== Double-strand-break repair protein rad21 homolog A (rad21a), Danio rerio ==

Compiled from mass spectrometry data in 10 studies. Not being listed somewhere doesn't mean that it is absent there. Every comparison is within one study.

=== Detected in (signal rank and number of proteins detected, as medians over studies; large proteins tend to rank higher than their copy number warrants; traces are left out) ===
* PAC2 cells	#1100 of 6400 (1 study)
* brain	#420 of 800 (1 study)
* larva	#1400 of 6000 (1 study)
* liver	#1700 of 5200 (1 study)
* endothelial cells	#1000 of 2000 (1 study)
* embryo	#2100 of 7700 (1 study)
* larval trunk	#2400 of 5700 (1 study)
* atrium	#2600 of 5300 (1 study)
* eye	#1900 of 2700 (1 study)
* ventricle	#2800 of 5000 (1 study)
* sperm	#2900 of 4700 (1 study)